**XP_003359054.1 (ES1 protein homolog, mitochondrial), Sus scrofa**

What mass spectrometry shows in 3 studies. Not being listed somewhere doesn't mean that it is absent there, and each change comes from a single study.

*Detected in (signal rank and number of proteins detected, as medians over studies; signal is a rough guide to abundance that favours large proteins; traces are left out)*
• heart | no. 140 of 1300 (2 studies, 110 to 160)
• skeletal muscle (thigh) | no. 250 of 1700 (1 study)
• skeletal muscle (upper arm) | no. 270 of 1600 (1 study)
• skeletal muscle | no. 350 of 1800 (2 studies, 290 to 410)
• muscle satellite cells | no. 520 of 2700 (1 study)
• triceps brachii muscle | no. 320 of 950 (1 study)
• biceps femoris muscle | no. 340 of 910 (1 study)

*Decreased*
• DMD exon 52 deletion vs wild type, younger than 1 week [skeletal muscle of domestic pigs]: 2.1-fold (n=4)